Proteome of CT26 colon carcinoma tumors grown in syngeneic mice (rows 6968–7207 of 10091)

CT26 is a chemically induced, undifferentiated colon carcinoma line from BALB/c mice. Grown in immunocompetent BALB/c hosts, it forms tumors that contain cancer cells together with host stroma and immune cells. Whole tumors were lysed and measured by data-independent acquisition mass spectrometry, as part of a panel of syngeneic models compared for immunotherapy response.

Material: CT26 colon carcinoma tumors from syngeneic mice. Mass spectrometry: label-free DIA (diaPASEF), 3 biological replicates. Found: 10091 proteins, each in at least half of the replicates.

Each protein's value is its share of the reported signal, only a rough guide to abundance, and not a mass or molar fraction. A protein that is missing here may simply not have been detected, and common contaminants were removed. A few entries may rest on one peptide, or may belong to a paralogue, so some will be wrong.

gene	amount (ppm)	detected in
Rnf185	5.3	3/3
Fahd2a	5.3	3/3
Ssh1	5.3	3/3
Tmem41a	5.3	3/3
Cox10	5.3	3/3
Parvg	5.2	3/3
Rc3h1	5.2	3/3
Wdr24	5.2	3/3
Plekhm2	5.2	3/3
Cdh2	5.2	3/3
Lin37	5.2	3/3
Ddx59	5.2	3/3
Fau	5.2	3/3
Atr	5.2	3/3
Clec1b	5.2	3/3
Ppp1r2	5.2	3/3
Fam107b	5.2	3/3
Vcan	5.2	3/3
Cavin4	5.2	3/3
S1pr1	5.2	3/3
Cwc25	5.2	3/3
Adat3	5.2	3/3
Mest	5.2	3/3
Edem1	5.2	3/3
Banp	5.2	3/3
Fra10ac1	5.2	3/3
Galnt10	5.2	3/3
Bbx	5.2	3/3
Wdr90	5.2	3/3
Ets1	5.2	3/3
Pear1	5.2	3/3
Clk2	5.2	3/3
Etfbkmt	5.2	3/3
Rin3	5.2	3/3
Bad	5.2	3/3
Prmt9	5.2	3/3
Slc6a8	5.2	3/3
Tmem186	5.2	3/3
Snrk	5.2	3/3
Kctd1	5.2	2/3
Aldoc	5.2	3/3
Filip1l	5.2	3/3
Tmem87b	5.2	3/3
Klf3	5.2	3/3
Zfyve16	5.2	3/3
Mea1	5.1	3/3
Scarf1	5.1	3/3
Tbc1d20	5.1	3/3
Mnt	5.1	3/3
Gtf2h5	5.1	3/3
Kcnab1	5.1	3/3
Wdr73	5.1	3/3
G6pc3	5.1	3/3
Mast4	5.1	3/3
Mboat1	5.1	3/3
B3glct	5.1	3/3
Ccne1	5.1	3/3
Synj2	5.1	3/3
Cramp1	5.1	3/3
Clcn6	5.1	3/3
Nsrp1	5.1	3/3
Slc43a1	5.1	3/3
Plekhb2	5.1	3/3
Bloc1s2	5.1	3/3
Fabp9	5.1	2/3
Afg2b	5.1	3/3
Dipk2a	5.1	3/3
Gprc5b	5.1	3/3
Sod3	5.1	3/3
Tsc22d3	5.1	3/3
Ubash3b	5.1	3/3
Styk1	5.1	3/3
Atpsckmt	5.1	3/3
Msantd2	5.1	3/3
Nexn	5.1	3/3
Zmym3	5.1	3/3
Tnrc6b	5.1	3/3
Reep1	5.1	3/3
Q3TTL0	5.1	3/3
Setd2	5.1	3/3
Atg4a	5.1	3/3
Snx29	5.1	3/3
Amz2	5.1	3/3
Cxcr4	5.1	3/3
Plcd3	5.1	3/3
Ncoa3	5.1	3/3
Epb41l5	5.1	3/3
Pot1	5.1	3/3
Fbxl6	5.1	3/3
Trafd1	5.1	3/3
Osbp2	5.1	3/3
Faap100	5	3/3
Stard4	5	3/3
Spg11	5	3/3
Foxj3	5	3/3
Ehbp1	5	3/3
Slc25a37	5	3/3
Rab27b	5	3/3
Padi4	5	3/3
Ugcg	5	3/3
Lmtk2	5	3/3
Cenpp	5	3/3
Ubr3	5	3/3
Xaf1	5	3/3
Itm2c	5	3/3
Tlcd3a	5	3/3
Phka2	5	3/3
Hexd	5	3/3
Cnrip1	5	3/3
Pacrgl	5	3/3
Custos	5	3/3
Nectin1	5	3/3
Lin54	5	3/3
Kdelr3	5	3/3
Ube2b	5	3/3
Orc6	5	3/3
Dennd2b	5	3/3
Slc41a1	5	3/3
Psmc3ip	5	3/3
Fbxo11	5	3/3
Pcdhga4	5	3/3
Bcam	5	3/3
Aldh1a7	5	3/3
Mug2	5	3/3
Fuca1	5	3/3
Foxj2	5	3/3
Igfbp3	5	3/3
F3	5	3/3
Zfyve26	5	3/3
Entpd7	5	3/3
Prmt6	5	3/3
Akt3	5	3/3
Nr2f6	5	3/3
Dcaf6	5	3/3
Slc9a9	4.9	3/3
P01756	4.9	3/3
Pgap2	4.9	3/3
Natd1	4.9	3/3
Tmcc3	4.9	3/3
Mef2d	4.9	3/3
Cir1	4.9	3/3
Acp5	4.9	3/3
Ccnc	4.9	3/3
Clcn5	4.9	3/3
Prag1	4.9	3/3
Mon1a	4.9	3/3
Tcf4	4.9	3/3
Large1	4.9	3/3
Ifnar2	4.9	3/3
Vwf	4.9	3/3
Ccnb2	4.9	3/3
Kremen1	4.9	3/3
Tspan4	4.9	3/3
C1s2	4.9	3/3
Mmd	4.9	3/3
Xylt2	4.9	3/3
Snx16	4.9	3/3
Ska3	4.9	3/3
Pnisr	4.9	3/3
Mospd1	4.9	3/3
Ddhd1	4.9	3/3
Pde2a	4.9	3/3
Cd40	4.9	3/3
Atf6b	4.9	3/3
Ap5s1	4.9	3/3
F9	4.9	3/3
Ap5m1	4.9	3/3
Plxdc2	4.8	3/3
Mtf2	4.8	3/3
Chsy1	4.8	3/3
Arrdc1	4.8	3/3
Bdkrb2	4.8	3/3
Rnf220	4.8	3/3
Ak6	4.8	3/3
Cmtm6	4.8	3/3
Zcchc17	4.8	3/3
P01804	4.8	3/3
Tmem39b	4.8	3/3
Snx11	4.8	3/3
Tanc2	4.8	3/3
Mis18bp1	4.8	3/3
Cma1	4.8	3/3
Sephs2	4.8	3/3
Fam76a	4.8	3/3
Stk26	4.8	3/3
Camsap1	4.8	3/3
Fam83f	4.8	3/3
Jaml	4.8	3/3
Nsmaf	4.8	3/3
Pla1a	4.8	3/3
B9d2	4.8	3/3
Sh3bp5	4.8	3/3
Cdan1	4.8	3/3
Grk5	4.8	3/3
Mthfsd	4.8	3/3
Pik3r2	4.8	3/3
Sdc1	4.8	3/3
Zbtb7a	4.8	3/3
Ccr2	4.8	3/3
Cdca7l	4.8	3/3
Trmt13	4.8	3/3
Fastkd1	4.8	3/3
Tmed8	4.8	3/3
Tenm4	4.8	3/3
F8	4.8	3/3
Vangl1	4.8	3/3
Prnd	4.8	3/3
Arhgap27	4.8	3/3
Tbc1d25	4.8	3/3
Smug1	4.8	3/3
Midn	4.8	3/3
Trim31	4.8	3/3
Cdk12	4.8	3/3
Tmem144	4.7	3/3
Trnau1ap	4.7	3/3
Arpp19	4.7	3/3
Churc1	4.7	3/3
Dennd1b	4.7	3/3
Adam8	4.7	3/3
Ptgis	4.7	3/3
Trmt44	4.7	3/3
Kmt2a	4.7	3/3
Tbpl1	4.7	3/3
Fchsd1	4.7	3/3
Setd6	4.7	3/3
Cln8	4.7	3/3
Med31	4.7	3/3
Ankrd10	4.7	3/3
Fam120b	4.7	3/3
Apba3	4.7	3/3
Pigx	4.7	3/3
Dnmbp	4.7	3/3
Mybpc2	4.7	3/3
Bmal1	4.7	3/3
Ammecr1	4.7	3/3
Rhoh	4.7	3/3
Lifr	4.7	3/3
Carmil1	4.7	3/3
Macroh2a2	4.7	3/3
Bscl2	4.7	3/3